# IL17RA – Interleukin-17 receptor A in Homo sapiens

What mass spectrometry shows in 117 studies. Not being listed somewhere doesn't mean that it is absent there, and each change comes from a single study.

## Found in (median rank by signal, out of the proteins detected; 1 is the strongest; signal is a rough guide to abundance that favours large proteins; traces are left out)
- HaCaT cells: rank 2400 of 8400 (1 study)
- low-density neutrophils: rank 1900 of 3200 (1 study)
- blood platelets: rank 2300 of 4100 (1 study)
- U-937 cells: rank 2600 of 4800 (2 studies, 1600 to 3600)
- THP-1 cells: rank 2900 of 6100 (6 studies, 2300 to 4500)
- AML cells: rank 3100 of 6600 (1 study)
- OCI-AML2 cells: rank 2800 of 5200 (2 studies)
- blood neutrophils: rank 2500 of 4100 (6 studies, 1500 to 2800)
- MV4-11 cells: rank 3200 of 6700 (3 studies, 2200 to 4900)
- neutrophils: rank 2800 of 5000 (1 study)
- GAMG cells: rank 3500 of 7400 (1 study)
- RKO cells: rank 3600 of 7400 (1 study)
- MCF7 cells: rank 4000 of 8900 (1 study)
- U-87 MG cells: rank 3600 of 7400 (1 study)
- Mono-Mac-6 cells: rank 3300 of 6000 (1 study)
- soleus muscle: rank 3300 of 5800 (1 study)
- PL-21 cells: rank 3300 of 5700 (1 study)
- OCI-AML5 cells: rank 3400 of 5900 (1 study)
- ML-2 cells: rank 3400 of 5800 (1 study)
- OCI-AML3 cells: rank 3500 of 6000 (1 study)
- A549 cells: rank 4300 of 8700 (4 studies, 2400 to 6500)
- SNU-423 cells: rank 3700 of 6600 (1 study)
- peripheral blood AML blasts: rank 3400 of 5500 (1 study)
- peripheral blood leukemia cells: rank 3500 of 5500 (1 study)
- Mast97 cells: rank 4400 of 8700 (1 study)
- MOLM-13 cells: rank 4100 of 7600 (2 studies, 3800 to 4300)
- cholangiocytes: rank 4100 of 7500 (1 study)
- HEK293T cells: rank 4400 of 8600 (3 studies, 3700 to 5100)
- KCNR cells: rank 4400 of 8700 (1 study)
- MM6 cells: rank 3700 of 5900 (1 study)
- valve interstitial cells: rank 4200 of 7600 (1 study)
- HL-60 cells: rank 3600 of 5500 (2 studies, 3500 to 3600)
- SKM-1 cells: rank 3700 of 6000 (1 study)
- SH-SY5Y cells: rank 4500 of 8700 (1 study)
- substantia nigra: rank 3500 of 5200 (1 study)
- NB4 cells: rank 3800 of 6000 (1 study)
- MAST109 cells: rank 4600 of 8700 (1 study)
- PLB-985 cells: rank 3800 of 5900 (1 study)
- TEX cells: rank 4100 of 6800 (1 study)
- N/TERT-1 keratinocytes: rank 4200 of 6900 (1 study)
- MM1 cells: rank 3900 of 5900 (1 study)
- CD4+ T cells: rank 4500 of 7700 (1 study)
- SIG-M5 cells: rank 3900 of 5800 (1 study)
- HAP1 cells: rank 4700 of 8300 (2 studies, 3400 to 6100)
- KBM-7 cells: rank 4600 of 7500 (1 study)
- PC-3 cells: rank 4400 of 7000 (2 studies, 4300 to 4600)
- LX-2 cells: rank 4600 of 7300 (2 studies, 4400 to 4700)
- HepG2 cells: rank 5000 of 8700 (2 studies, 3400 to 6700)
- choroid plexus organoids: rank 4300 of 6300 (1 study)
- MCF10A cells: rank 4400 of 6300 (1 study)
- melanoma cells: rank 4800 of 7400 (1 study)
- HEK293 cells: rank 5300 of 8800 (4 studies, 2700 to 6800)
- THP-1 macrophages: rank 4800 of 7100 (1 study)
- U2OS cells: rank 5100 of 8000 (3 studies, 4500 to 6100)
- Jurkat cells: rank 5200 of 8300 (2 studies, 4600 to 5900)
- Huh7 cells: rank 5100 of 7600 (3 studies, 4300 to 7100)
- Huh7 cells (Homo sapiens with Severe acute respiratory syndrome coronavirus 2): rank 5100 of 7600 (1 study)
- HCT116 cells: rank 5700 of 9600 (2 studies, 5700 to 5800)
- 293T cells: rank 5200 of 7600 (1 study)
- Flp-In T-REx 293 cells: rank 5400 of 8300 (1 study)
- 293T cells (Homo sapiens with Severe acute respiratory syndrome coronavirus 2): rank 5200 of 7600 (1 study)
- KYSE-270 cells: rank 5500 of 8300 (1 study)
- BT-549 cells: rank 5200 of 7500 (1 study)
- iPSC-derived cardiomyocytes: rank 6600 of 11000 (1 study)
- PSN1 cells: rank 6100 of 8900 (1 study)
- T-REx-293 cells: rank 6100 of 8900 (1 study)
- SNU-C5 cells (Homo sapiens with Escherichia coli): rank 6200 of 9100 (1 study)
- iPSC-derived macrophages: rank 6400 of 9100 (1 study)
- LS180 cells: rank 7000 of 11000 (1 study)
- prostate cancer cells: rank 6700 of 9600 (1 study)
- Merkel cell carcinoma xenograft tumor (Homo sapiens with Mus musculus): rank 7200 of 11000 (1 study)
- 1321N1 cells: rank 7500 of 11000 (1 study)

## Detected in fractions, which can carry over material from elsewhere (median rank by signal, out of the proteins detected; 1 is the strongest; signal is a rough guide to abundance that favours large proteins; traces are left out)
- HF-TERT fibroblasts, cell surface (Homo sapiens with human cytomegalovirus): rank 96 of 1700 (1 study)
- THP-1 cells, cell surface: rank 90 of 540 (1 study)
- MIA PaCa-2 cells, cell surface: rank 230 of 1300 (1 study)
- HaCaT cells, cell surface: rank 230 of 1100 (1 study)
- SEM cells, cell surface: rank 360 of 2400 (1 study)
- BEL-1 cells, cell surface: rank 470 of 2300 (1 study)
- RS4;11 cells, cell surface: rank 540 of 2600 (1 study)
- PANC-1 cells, cell surface: rank 410 of 1400 (1 study)
- plasma cells, cell surface: rank 680 of 3500 (1 study)
- KOPN-8 cells, cell surface: rank 540 of 2100 (1 study)
- HEK293T cells, lysosomes: rank 670 of 2600 (1 study)
- N/TERT keratinocytes, cell surface: rank 800 of 2800 (1 study)
- AMO-1 cells, cell surface: rank 940 of 3400 (1 study)

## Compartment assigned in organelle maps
- plasma membrane: SGBS preadipocytes, THP-1 cells
- endoplasmic reticulum (UniProt gives cell membrane and secreted): HEK293 cells

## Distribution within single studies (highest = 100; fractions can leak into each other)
- bone cancer cell lines 100, soft tissue cancer cell lines 95, liver cancer cell lines 84, central nervous system cancer cell lines 77, down to haematopoietic and lymphoid cancer cell lines 44
- BT-549 cells 100, LCC2 cells 84, HCC1569 cells 52, MCF7 cells 51, down to HCC1954 cells 39
- HCC38 cells 100, CAL-51 cells 58, HCC1143 cells 38, MCF7 cells 36, down to T47D cells 23
- BT-549 cells 100, MDA-MB-453 cells 78, HCC2157 cells 76, HCC1937 cells 70, down to SUM185PE cells 51
- SEM cells cell surface 100, BEL-1 cells cell surface 53, RS4;11 cells cell surface 48, KOPN-8 cells cell surface 43, down to EBV B lymphoblastoid cells cell surface 2
- OCI-AML2 cells 100, THP-1 cells 89, KG-1a cells 75, Mono-Mac-6 cells 68, down to RS4;11 cells 12
- CCRF-CEM cells 100, TMD5 cells 64, Kasumi-10 cells 57, MOLT-17 cells 56, down to RPMI-8402 cells 19
- NOMO-1 cells 100, K562 cells 37, MOLM-16 cells 28
- fractions of HEK293T cells: REEP5-positive ER membrane vesicles 100, microsomes 21, whole 12
- fractions of HEK293T cells: SEC61b-positive ER membrane vesicles 100, microsomes 21, whole 9

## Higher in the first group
- vemurafenib (24 h) vs untreated [human A375 melanoma cells]: 1.9× (n=3)
- 24 h after induction vs uninduced, both DMSO vehicle [chromatin fraction of human BLaER1 cells]: 6.4× (n=3)
- 7 days storage vs immediate processing, citrate tube [large extracellular vesicles isolated from blood plasma of healthy adults]: quantified only in Citrate 7 d (n=3)
- Torin plus ATR inhibitor vs Torin alone [cultured human cells (FamB set)]: 1.3× (n=4)
- STM METTL3 inhibitor vs DMSO [cultured human cells]: 2.2× (n=4)
- MLN4924 (2 µM, 24 h) vs DMSO [human HEK293T cells]: 2× (n=3)
- chronic heat stress 39 °C for 1 day vs 37 °C, wild type [human HEK293T cells]: 2.9× (n=3)
- chronic heat stress 39 °C for 4 days vs 37 °C, wild type [human HEK293T cells]: 3.5× (n=3)
- MG132 (from 2 h after infection) vs no MG132, in vaccinia virus infection at 12 h [human HFFF-TERT fibroblasts]: 1.8× (n=3)
- day 1 vs day 0 of neuronal differentiation [H9 human embryonic stem cells differentiating into induced neurons by NGN2 induction]: 2.3× (n=2)
- day 2 vs day 0 of neuronal differentiation [H9 human embryonic stem cells differentiating into induced neurons by NGN2 induction]: 1.7× (n=2)
- day 4 vs day 0 of neuronal differentiation [H9 human embryonic stem cells differentiating into induced neurons by NGN2 induction]: 1.3× (n=2)
- day 4 of differentiation vs day 0 iPSCs [human Ff-I01 iPSCs differentiated into hepatocyte-like cells in 2D culture]: 8.9× (n=2)
- day 7 of differentiation vs day 0 iPSCs [human Ff-I01 iPSCs differentiated into hepatocyte-like cells in 2D culture]: 1.9× (n=3)
- palbociclib (7 days) vs DMSO, in serum-containing medium [human MDA-MB-231 breast cancer cells]: 1.3× (n=2)
- wild-type COX4I1 cDNA vs empty vector [mitochondria isolated from COX4I1-knockout human MOLM-13 leukemia cells]: 1.3× (n=3)
- 5 uM brequinar (24 h) vs DMSO [human PaTu-8902 pancreatic cancer cells]: 1.7× (n=3)
- palbociclib alone (enlarged) vs palbociclib plus Torin1 for 6 days [human RPE1 cells arrested in G1 with palbociclib]: 1.4× (n=3)
- CTCF degradation by IAA (24 h) vs untreated [human SEM B-cell acute lymphoblastic leukemia cells carrying an auxin-inducible degron on CTCF]: 1.5× (n=3)
- CTCF degradation by IAA (48 h) vs untreated [human SEM B-cell acute lymphoblastic leukemia cells carrying an auxin-inducible degron on CTCF]: 1.6× (n=3)
- tRNALeu(TAA) transfection vs no tRNA, both with 100 nM camptothecin [human TOV-112D ovarian cancer cells treated with transfection reagent]: 1.5× (n=3)
- prostratin vs untreated [human U1 promonocytic cells latently infected with HIV-1]: 1.6× (n=3)
- prostratin vs untreated [human U937 promonocytic cells]: 1.5× (n=3)
- TBXT-inhibiting DARPin D4 vs control DARPin E3_5, both with IGFBP3 knockout [human UM-Chor1 chordoma cells expressing Cas9]: 1.6× (n=3)

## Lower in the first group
- SARS-CoV-2 infection (24 h) vs mock [human Calu-3 cells]: 1.6× (n=3)
- Torin plus CK2 inhibitor vs Torin alone [cultured human cells (FamC set)]: 1.4× (n=4)
- auxin-induced UPF1 depletion (24 h) vs DMSO [human HCT116 cells with auxin-inducible degron-tagged UPF1]: 1.6× (n=4)
- non-peripartum cardiomyopathy vs healthy donors [left ventricular myocardium of adult women]: 1.6× (n=4)
- doxycycline-induced SPG7 E409Q vs uninduced (DMSO) [human HEK cells with inducible His-tagged SPG7]: 1.6× (n=5)
- cysteine-free medium vs complete medium (24 h) [human HEK293T cells]: 1.9× (n=4)
- 10-fold excess cysteine vs complete medium (24 h) [human HEK293T cells]: 2× (n=4)
- venetoclax-azacitidine resistant subline vs parental [human HL-60 acute myeloid leukemia cells]: 3.4× (n=4)
- day 8 vs day 0 of neuronal differentiation [H9 human embryonic stem cells differentiating into induced neurons by NGN2 induction]: 1.4× (n=2)
- day 10 vs day 0 of neuronal differentiation [H9 human embryonic stem cells differentiating into induced neurons by NGN2 induction]: 1.5× (n=2)
- day 14 of neuronal induction vs undifferentiated iPSCs [human iPSC-derived cells carrying doxycycline-inducible NGN2, cultured feeder-free]: quantified only in iPSC (n=3)
- iPSC 201B7 vs parental dermal fibroblasts [human induced pluripotent stem cells 201B7 vs human dermal fibroblasts HDF1388 in culture]: 2.7× (n=3)
- day 59 duct-like organoids vs day 13 pancreatic progenitors [pancreatic cells differentiated in vitro from human embryonic stem cell line HUES8]: 1.7× (n=3)
- PMA-differentiated M0 macrophages vs undifferentiated THP-1 monocytes [PMA-differentiated human THP-1 macrophages vs human THP-1 cells]: 1.9× (n=3)

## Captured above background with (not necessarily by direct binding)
- PLK1-3HA pull-down vs control pull-down [anti-HA pull-downs from human cultured cells arrested in mitosis with nocodazole and treated with BI-2536]: 10× (n=6)
- EMC1-myc (Bpa variants) pull-down vs empty vector control [anti-myc pull-downs from human HEK293T cells]: 3.1× (n=4)
- wild-type envelope pull-down vs control pull-down [anti-FLAG pull-downs from human Huh7 cells expressing FLAG-tagged dengue virus envelope protein]: quantified only in Huh7 WT E (n=3)
- TYK2-TurboID vs TurboID-GFP-NES, both with IFN-α2 for 120 min [streptavidin pull-downs of biotinylated proteins from human MRC-5/hTERT lung fibroblasts expressing TurboID fusions]: quantified only in TYK2 120 min (n=3)

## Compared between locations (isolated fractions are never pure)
- membrane/organelle fraction vs cytosol, resting cells [Homo sapiens CD4+ T cells]: 2.6× higher (n=3)
- 100,000 g pellet vs 10,000 g pellet [extracellular vesicles from conditioned medium of human Jurkat cells]: 2.3× higher (n=3)
- RS4;11 B-ALL cells vs EBV B lymphoblastoid cells [Homo sapiens cell surface]: 21× higher (n=3)

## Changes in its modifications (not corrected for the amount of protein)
- S629 phosphorylation (Q96F46): 10% serum (10 min) vs untreated [human cardiac myocytes (HCM) in culture]: 2.1× lower (n=4)
- S629 phosphorylation (Q96F46): 10% serum (10 min) vs untreated [human HaCaT cells]: 1.5× lower (n=4)
- S629 phosphorylation (Q96F46): 10% serum (10 min) vs untreated [human ML-1 cells]: 1.8× lower (n=4)
- S629 phosphorylation (Q96F46): vvDD-IL2 vaccinia virus infection vs mock [human PANC-1 pancreatic carcinoma cells]: 1.3× lower (n=4)
- S629 phosphorylation (Q96F46): kinase-dead DYRK1A(K188R)-SFB vs wild-type DYRK1A-SFB overexpression [human RPE-1 retinal pigment epithelial cells]: 1.5× lower (n=4)
- S708 phosphorylation (Q96F46): CRP-XL (10 µg/ml, 5 min) vs resting [washed blood platelets from healthy adult volunteers]: 2× lower (n=5)
- S708 phosphorylation (Q96F46): DYRK1B-SFB overexpression (doxycycline, 36 h) vs DYRK1B control line [human RPE1 epithelial cells]: 2.2× lower (n=2)
- S726 phosphorylation (Q96F46): CRP-XL (10 µg/ml, 5 min) vs resting [washed blood platelets from healthy adult volunteers]: 2.9× lower (n=5)
- T780 phosphorylation (Q96F46): 10% serum (10 min) vs untreated [human DLD-1 cells]: 3.1× higher (n=4)